== Protein inventory of adult male Göttingen minipig liver microsomes ==

Liver microsomes are vesicles derived mainly from the endoplasmic reticulum. They carry the cytochrome P450 (CYP) enzymes and other phase I enzymes that oxidise most drugs. Here microsomes from adult male Göttingen minipigs, a breed increasingly used in drug safety testing, were digested and measured by label-free mass spectrometry. Amounts were set against a spiked set of E. coli reference peptides.

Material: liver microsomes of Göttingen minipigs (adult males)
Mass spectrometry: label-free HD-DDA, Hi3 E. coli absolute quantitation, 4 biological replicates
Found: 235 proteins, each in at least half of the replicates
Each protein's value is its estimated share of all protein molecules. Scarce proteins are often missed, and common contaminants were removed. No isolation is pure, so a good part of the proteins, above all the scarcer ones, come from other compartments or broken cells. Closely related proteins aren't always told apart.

CYB5A – Cytochrome b5	100000 ppm
FMO1 – Flavin-containing monooxygenase 1	71000 ppm
HBA – Hemoglobin subunit alpha	61000 ppm
HBB – Hemoglobin subunit beta	54000 ppm
Q29550 – Liver carboxylesterase	40000 ppm
PGRMC1 – Membrane-associated progesterone receptor component 1	35000 ppm
VCP – Transitional endoplasmic reticulum ATPase	28000 ppm
ACTB – Actin, cytoplasmic 1	26000 ppm
ATP5F1A – ATP synthase F(1) complex subunit alpha, mitochondrial	18000 ppm
CYP3A22 – Cytochrome P450 subfamily IIIA polypeptide 22 isoform 1	15000 ppm
CYP2D25 – Vitamin D(3) 25-hydroxylase	13000 ppm
MAOB – Amine oxidase [flavin-containing] B	13000 ppm
CYP2C49 – Cytochrome P450 2C49	13000 ppm
EPHX1 – Epoxide hydrolase 1	11000 ppm
MT-CO2 – Cytochrome c oxidase subunit 2	11000 ppm
APOC3 – Apolipoprotein C-III	10000 ppm
FTL – Ferritin light chain	10000 ppm
FABP1 – Fatty acid-binding protein, liver	8700 ppm
CALR – Calreticulin	8400 ppm
HSP90B1 – Endoplasmin	7600 ppm
RPS19 – Small ribosomal subunit protein eS19	7600 ppm
HSPA5 – 78 kDa glucose-regulated protein	7400 ppm
CAT – Catalase	7300 ppm
RPS20 – Small ribosomal subunit protein uS10	7300 ppm
COX5B – Cytochrome c oxidase subunit 5B, mitochondrial	7200 ppm
ENO3 – Beta-enolase	7200 ppm
TF – Serotransferrin	6900 ppm
BHMT – Betaine--homocysteine S-methyltransferase 1	6800 ppm
RPSA – Small ribosomal subunit protein uS2	6600 ppm
RPL22 – Large ribosomal subunit protein eL22	6600 ppm
RPLP2 – Large ribosomal subunit protein P2	6000 ppm
ATP5PF – ATP synthase peripheral stalk subunit F6, mitochondrial	5900 ppm
RPS12 – Small ribosomal subunit protein eS12	5800 ppm
ATP5PO – ATP synthase peripheral stalk subunit OSCP, mitochondrial	5700 ppm
DBI – Acyl-CoA-binding protein	5600 ppm
RPN1 – Dolichyl-diphosphooligosaccharide--protein glycosyltransferase subunit 1	5600 ppm
HSPA1L – Heat shock 70 kDa protein 1-like	5500 ppm
FTH1 – Ferritin heavy chain	5500 ppm
P51781 – Glutathione S-transferase alpha M14	5500 ppm
CYB5R3 – NADH-cytochrome b5 reductase 3	5500 ppm
ALDH2 – Aldehyde dehydrogenase, mitochondrial	5500 ppm
SOD1 – Superoxide dismutase [Cu-Zn]	5300 ppm
RPS28 – Small ribosomal subunit protein eS28	5100 ppm
CYP2C33 – Cytochrome P450 2C33	5100 ppm
MYL6 – Myosin light polypeptide 6	5100 ppm
RPL6 – Large ribosomal subunit protein eL6	5100 ppm
SDHA – Succinate dehydrogenase [ubiquinone] flavoprotein subunit, mitochondrial	4900 ppm
PPIA – Peptidyl-prolyl cis-trans isomerase A	4900 ppm
B5LX22 – Cytochrome P450 CYP3A	4800 ppm
POR – NADPH--cytochrome P450 reductase	4800 ppm
COX6C – Cytochrome c oxidase subunit 6C	4800 ppm
ALB – Albumin	4600 ppm
RPS21 – Small ribosomal subunit protein eS21	4400 ppm
TUBA1B – Tubulin alpha-1B chain	4400 ppm
ATP5ME – ATP synthase F(0) complex subunit e, mitochondrial	4300 ppm
TUBB – Tubulin beta chain	4300 ppm
RPL31 – Large ribosomal subunit protein eL31	4100 ppm
ETFDH – Electron transfer flavoprotein-ubiquinone oxidoreductase, mitochondrial	4000 ppm
USP37 – Ubiquitin carboxyl-terminal hydrolase 37	3900 ppm
RPS3 – Small ribosomal subunit protein uS3	3900 ppm
CYP2E1 – Cytochrome P450 2E1	3700 ppm
COX4I1 – Cytochrome c oxidase subunit 4 isoform 1, mitochondrial	3700 ppm
CYP2C34 – Cytochrome P450 2C34	3700 ppm
GNA11 – Guanine nucleotide-binding protein subunit alpha-11	3700 ppm
MTTP – Microsomal triglyceride transfer protein large subunit	3600 ppm
FAU – Small ribosomal subunit protein eS30	3500 ppm
RPL10A – Large ribosomal subunit protein uL1	3400 ppm
ANXA2 – Annexin A2	3400 ppm
FBP1 – Fructose-1,6-bisphosphatase 1	3300 ppm
RPS15 – Small ribosomal subunit protein uS19	3300 ppm
GAPDH – Glyceraldehyde-3-phosphate dehydrogenase	3300 ppm
RPL15 – Large ribosomal subunit protein eL15	3300 ppm
MT-ATP8 – ATP synthase F(0) complex subunit 8	3100 ppm
RPL29 – Large ribosomal subunit protein eL29	3100 ppm
HSPA1B – Heat shock 70 kDa protein 1B	2900 ppm
ATP5MF – ATP synthase F(0) complex subunit f, mitochondrial	2700 ppm
GANAB – Neutral alpha-glucosidase AB	2700 ppm
RDX – Radixin	2600 ppm
RPL18 – Large ribosomal subunit protein eL18	2500 ppm
RPS17 – Small ribosomal subunit protein eS17	2400 ppm
CYP4A21 – Taurochenodeoxycholic 6 alpha-hydroxylase	2300 ppm
MDH2 – Malate dehydrogenase, mitochondrial	2200 ppm
TMSB4 – Thymosin beta-4	2100 ppm
RGN – Regucalcin	2100 ppm
RPL7A – Large ribosomal subunit protein eL8	2100 ppm
RPL14 – Large ribosomal subunit protein eL14	2100 ppm
HADHA – Trifunctional enzyme subunit alpha, mitochondrial	2100 ppm
RPL21 – Large ribosomal subunit protein eL21	2000 ppm
SUMO2 – Small ubiquitin-related modifier 2	2000 ppm
RPS16 – Small ribosomal subunit protein uS9	2000 ppm
RPLP0 – Large ribosomal subunit protein uL10	1900 ppm
SLC25A6 – ADP/ATP translocase 3	1900 ppm
VDAC1 – Non-selective voltage-gated ion channel VDAC1	1900 ppm
PRDX2 – Peroxiredoxin-2	1900 ppm
TPM3 – Tropomyosin alpha-3 chain	1900 ppm
CYP3A46 – Cytochrome P450	1900 ppm
RPS9 – Small ribosomal subunit protein uS4	1800 ppm
ARG1 – Arginase-1	1800 ppm
CYP51A1 – Cytochrome P450, family 51, subfamily A, polypeptide 1	1800 ppm
RPS13 – Small ribosomal subunit protein uS15	1800 ppm
RPL35 – Large ribosomal subunit protein uL29	1800 ppm
HSPB1 – Heat shock protein beta-1	1700 ppm
LDHB – L-lactate dehydrogenase B chain	1600 ppm
APOE – Apolipoprotein E	1600 ppm
FTCD – Formimidoyltransferase-cyclodeaminase	1500 ppm
STAT3 – Signal transducer and activator of transcription 3	1500 ppm
SDHB – Succinate dehydrogenase [ubiquinone] iron-sulfur subunit, mitochondrial	1500 ppm
RPS18 – Small ribosomal subunit protein uS13	1500 ppm
HSP90AA1 – Heat shock protein HSP 90-alpha	1500 ppm
MGST1 – Microsomal glutathione S-transferase 1	1500 ppm
RPS23 – Small ribosomal subunit protein uS12	1400 ppm
SRSF1 – Serine/arginine-rich splicing factor 1	1400 ppm
UOX – Uricase	1400 ppm
IYD – Iodotyrosine deiodinase 1	1400 ppm
ACTA1 – Actin, alpha skeletal muscle	1400 ppm
RPL23 – Large ribosomal subunit protein uL14	1400 ppm
HP – Haptoglobin	1300 ppm
FAAH – Fatty-acid amide hydrolase 1	1300 ppm
HSPA6 – Heat shock 70 kDa protein 6	1300 ppm
C3 – Complement C3	1300 ppm
P02554 – Tubulin beta chain	1300 ppm
RPL27 – Large ribosomal subunit protein eL27	1200 ppm
CTH – Cystathionine gamma-lyase	1200 ppm
LMNA – Prelamin-A/C	1200 ppm
UGP2 – UTP--glucose-1-phosphate uridylyltransferase	1200 ppm
CRYZ – Quinone oxidoreductase	1100 ppm
GSTP1 – Glutathione S-transferase P	1100 ppm
PHGDH – D-3-phosphoglycerate dehydrogenase	1100 ppm
TKFC – Triokinase/FMN cyclase	1100 ppm
CYP20A1 – Cytochrome P450 20A1	1100 ppm
CYP2A19 – Cytochorme P450 2A19	1100 ppm
APOA1 – Apolipoprotein A-I	1000 ppm
CFL1 – Cofilin-1	1000 ppm
H3-3A – Histone H3.3	1000 ppm
RPL5 – Large ribosomal subunit protein uL18	990 ppm
CTSD – Cathepsin D	980 ppm
HPRT1 – Hypoxanthine-guanine phosphoribosyltransferase	980 ppm
P62802 – Histone H4	980 ppm
RPL10 – Large ribosomal subunit protein uL16	970 ppm
CTSB – Cathepsin B	960 ppm
SRSF2 – Serine/arginine-rich splicing factor 2	950 ppm
TPI1 – Triosephosphate isomerase	930 ppm
CYP2D6 – Cytochrome P450 family 2 subfamily D polypeptide 6	930 ppm
ATP1A1 – Sodium/potassium-transporting ATPase subunit alpha-1	930 ppm
VDAC2 – Non-selective voltage-gated ion channel VDAC2	920 ppm
RPL32 – Large ribosomal subunit protein eL32	890 ppm
RAB14 – Ras-related protein Rab-14	870 ppm
AHSG – Alpha-2-HS-glycoprotein	850 ppm
PRDX6 – Peroxiredoxin-6	850 ppm
KPNA7 – Importin subunit alpha-8	830 ppm
RACK1 – Small ribosomal subunit protein RACK1	820 ppm
RPL11 – Large ribosomal subunit protein uL5	790 ppm
P01846 – Ig lambda chain C region	780 ppm
ACY1 – Aminoacylase-1	780 ppm
RBP4 – Retinol-binding protein 4	770 ppm
AKR1A1 – Aldo-keto reductase family 1 member A1	760 ppm
HMGB1 – High mobility group protein B1	730 ppm
GOT1 – Aspartate aminotransferase, cytoplasmic	720 ppm
PCCB – Propionyl-CoA carboxylase beta chain, mitochondrial	720 ppm
ETFB – Electron transfer flavoprotein subunit beta	690 ppm
RPL3 – Large ribosomal subunit protein uL3	680 ppm
ANXA4 – Annexin A4	670 ppm
HADH – Hydroxyacyl-coenzyme A dehydrogenase, mitochondrial	670 ppm
CYP1A2 – Cytochrome P450	660 ppm
LTF – Lactotransferrin	660 ppm
FH – Fumarate hydratase, mitochondrial	640 ppm
RPN2 – Dolichyl-diphosphooligosaccharide--protein glycosyltransferase subunit 2	610 ppm
EIF4A3 – Eukaryotic initiation factor 4A-III	610 ppm
ATP2A2 – Sarcoplasmic/endoplasmic reticulum calcium ATPase 2	600 ppm
RPL36A – Large ribosomal subunit protein eL42	590 ppm
OTC – Ornithine transcarbamylase, mitochondrial	590 ppm
CCT6 – T-complex protein 1 subunit zeta	580 ppm
DDOST – Dolichyl-diphosphooligosaccharide--protein glycosyltransferase 48 kDa subunit	570 ppm
H1-6 – Histone H1t	570 ppm
RPL34 – Large ribosomal subunit protein eL34	560 ppm
DLD – Dihydrolipoyl dehydrogenase, mitochondrial	550 ppm
QDPR – Dihydropteridine reductase	550 ppm
PGK1 – Phosphoglycerate kinase 1	510 ppm
VIM – Vimentin	500 ppm
HMOX1 – Heme oxygenase 1	500 ppm
S100A12 – Protein S100-A12	470 ppm
ITGB1 – Integrin beta-1	440 ppm
TPT1 – Translationally-controlled tumor protein	430 ppm
VTN – Vitronectin	420 ppm
ANPEP – Aminopeptidase N	410 ppm
GDI2 – Rab GDP dissociation inhibitor beta	410 ppm
HEBP1 – Heme-binding protein 1	380 ppm
COMT – Catechol O-methyltransferase	370 ppm
ATP5IF1 – ATPase inhibitor, mitochondrial	360 ppm
GSN – Gelsolin	360 ppm
P15175 – Cathelin	340 ppm
PGK2 – Phosphoglycerate kinase 2	340 ppm
MSN – Moesin	330 ppm
TMCO1 – Calcium load-activated calcium channel	320 ppm
GPI – Glucose-6-phosphate isomerase	310 ppm
CBR1 – Carbonyl reductase [NADPH] 1	300 ppm
MYL9 – Myosin regulatory light polypeptide 9	290 ppm
ATP2B1 – Plasma membrane calcium-transporting ATPase 1	290 ppm
EEF1G – Elongation factor 1-gamma	290 ppm
ERO1A – ERO1-like protein alpha	280 ppm
Cyp4A – Cytochrome P450 4A	270 ppm, detected in 3 of 4
RAB1B – Ras-related protein Rab-1B	270 ppm
SERPINA1 – Alpha-1-antitrypsin	270 ppm
CMPK1 – UMP-CMP kinase	270 ppm
RAB1A – Ras-related protein Rab-1A	250 ppm
TFRC – Transferrin receptor protein 1	250 ppm
HMGB2 – High mobility group protein B2	240 ppm
PF4 – Platelet factor 4	240 ppm
FGB – Fibrinogen beta chain	230 ppm
VWF – von Willebrand factor	180 ppm
TPM4 – Tropomyosin alpha-4 chain	170 ppm
PTBP1 – Polypyrimidine tract-binding protein 1	170 ppm
MAN1A1 – Mannosyl-oligosaccharide 1,2-alpha-mannosidase IA	150 ppm
ATP1A2 – Sodium/potassium-transporting ATPase subunit alpha-2	140 ppm
MMUT – Methylmalonyl-CoA mutase, mitochondrial	140 ppm
SLC22A7 – Solute carrier family 22 member 7	130 ppm
ANXA1 – Annexin A1	120 ppm
GLUL – Glutamine synthetase	120 ppm
ATP1B1 – Sodium/potassium-transporting ATPase subunit beta-1	120 ppm
RPL4 – Large ribosomal subunit protein uL4	120 ppm
ROCK2 – Rho-associated protein kinase 2	110 ppm
EPHX2 – Bifunctional epoxide hydrolase 2	110 ppm
STAT1 – Signal transducer and activator of transcription 1	100 ppm, detected in 3 of 4
CYCS – Cytochrome c	85 ppm
Q28974 – Cytochrome P450 2C33v3	81 ppm
AZU1 – Azurocidin	72 ppm
GNAQ – Guanine nucleotide-binding protein G(q) subunit alpha	66 ppm
SUCLG2 – Succinate--CoA ligase [GDP-forming] subunit beta, mitochondrial	60 ppm
APOA4 – Apolipoprotein A-IV	57 ppm
HMGCS2 – Hydroxymethylglutaryl-CoA synthase, mitochondrial	57 ppm
ENPP6 – Glycerophosphocholine cholinephosphodiesterase ENPP6	52 ppm
ITIH4 – Inter-alpha-trypsin inhibitor heavy chain H4	30 ppm
CCT3 – T-complex protein 1 subunit gamma	30 ppm, detected in 3 of 4
VIL1 – Villin-1	28 ppm
RPS14 – Small ribosomal subunit protein uS11	9.9 ppm

The most abundant rows are endoplasmic-reticulum drug-metabolism components: cytochrome b5, flavin-containing monooxygenase 1, liver carboxylesterase, PGRMC1, epoxide hydrolase 1, and CYP3A22, CYP2D25 and CYP2C49. Haemoglobin chains rank high because liver holds blood. Mitochondrial and ribosomal proteins show that a microsomal preparation is a crude membrane fraction. Values are each protein's share of all measured protein, not absolute amounts.